Title: TG 20:1_34:2

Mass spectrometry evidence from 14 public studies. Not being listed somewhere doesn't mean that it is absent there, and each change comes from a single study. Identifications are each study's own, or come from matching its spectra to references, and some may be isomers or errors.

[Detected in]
* blood plasma (Homo sapiens) — 4 studies
* blood serum (Homo sapiens) — 1 study
* umbilical cord blood plasma (Homo sapiens) — 1 study
* MCF-7 cells (Homo sapiens) — 1 study
* T-47D cells (Homo sapiens) — 1 study
* feces (Homo sapiens) — 1 study
* A549 cells (Homo sapiens) — 1 study
* bone marrow-derived macrophages (Mus musculus) — 1 study
* blood plasma (Mus musculus) — 1 study
* liver (Mus musculus) — 1 study
* white adipose tissue (Myotis lucifugus) — 1 study
* liver (Rattus norvegicus) — 1 study

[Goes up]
* acetylated LDL preload vs untreated [bone marrow-derived macrophages from male C57BL/6J mice]: 23-fold (n=4)
* TLR2 ligand (48 h) vs untreated [bone marrow-derived macrophages from male C57BL/6J mice]: 2.3-fold (n=4)
* TLR3 ligand (48 h) vs untreated [bone marrow-derived macrophages from male C57BL/6J mice]: 19-fold (n=4)
* TLR4 ligand (48 h) vs untreated [bone marrow-derived macrophages from male C57BL/6J mice]: 33-fold (n=4); this study has 7 more such comparisons
* TLR3 ligand (24 h) vs untreated [bone marrow-derived macrophages differentiated in culture from C57BL/6J mice]: 2.1-fold (n=4)
* TLR2 ligand (48 h) vs untreated [bone marrow-derived macrophages differentiated in culture from C57BL/6J mice]: 2.7-fold (n=4)
* TLR3 ligand (48 h) vs untreated [bone marrow-derived macrophages differentiated in culture from C57BL/6J mice]: 10-fold (n=4)
* TLR4 ligand (48 h) vs untreated [bone marrow-derived macrophages differentiated in culture from C57BL/6J mice]: 7.2-fold (n=4); this study has 2 more such comparisons
* TLR2 ligand (48 h) vs untreated [bone marrow-derived macrophages from C57BL/6J mice]: 4.1-fold (n=4)
* TLR3 ligand (48 h) vs untreated [bone marrow-derived macrophages from C57BL/6J mice]: 24-fold (n=4)
* TLR4 ligand (48 h) vs untreated [bone marrow-derived macrophages from C57BL/6J mice]: 12-fold (n=4)
* TLR7 ligand (48 h) vs untreated [bone marrow-derived macrophages from C57BL/6J mice]: 12-fold (n=4); this study has 2 more such comparisons
* interferon-gamma vs untreated [bone marrow-derived macrophages from C57BL/6J mice, wild-type]: 2.2-fold (n=4)
* TLR3 ligand vs untreated [bone marrow-derived macrophages from C57BL/6J mice, wild-type]: 5.1-fold (n=4)
* TLR4 ligand vs untreated [bone marrow-derived macrophages from C57BL/6J mice, wild-type]: 2.9-fold (n=4)
* TLR4 ligand plus interferon-gamma vs untreated [bone marrow-derived macrophages from C57BL/6J mice, wild-type]: 6.2-fold (n=4); this study has 3 more such comparisons

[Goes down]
* giredestrant (14 days) vs DMSO [human MCF-7 breast cancer cells]: 1.8-fold (n=4)
* giredestrant (1 nM, 7 days) vs DMSO [human T-47D breast cancer cells]: 2.2-fold (n=4)
* palbociclib (200 nM, 7 days) vs DMSO [human T-47D breast cancer cells]: 1.5-fold (n=4)
* giredestrant plus palbociclib (7 days) vs DMSO [human T-47D breast cancer cells]: 5.1-fold (n=4)